# Dmel\CG3246 (FI04421p), Drosophila melanogaster [Q9VQR0]

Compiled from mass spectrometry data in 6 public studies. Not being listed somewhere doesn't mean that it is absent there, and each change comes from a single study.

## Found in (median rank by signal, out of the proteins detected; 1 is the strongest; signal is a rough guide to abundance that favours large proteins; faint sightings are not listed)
• prepupa: #2200 of 6900 (1 study)
• larva: #2000 of 5100 (2 studies, 1900 to 2000)
• head: #2900 of 5800 (2 studies, 2600 to 3200)
• testis: #3500 of 5700 (1 study)

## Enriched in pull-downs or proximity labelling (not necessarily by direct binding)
• Golgi Mgat2-TurboID vs cytosolic V5-TurboID [biotinylated proteins pulled down from larval hemolymph of Drosophila melanogaster expressing a biotin ligase in the fat body]: 7.1x (n=3)
• Golgi Mgat2-TurboID vs lacZ control without TurboID [biotinylated proteins pulled down from larval hemolymph of Drosophila melanogaster expressing a biotin ligase in the fat body]: 12x (n=3)
• ER BirA*G3-ER vs lacZ control without TurboID [biotinylated proteins pulled down from larval hemolymph of Drosophila melanogaster expressing a biotin ligase in the fat body]: 16x (n=3)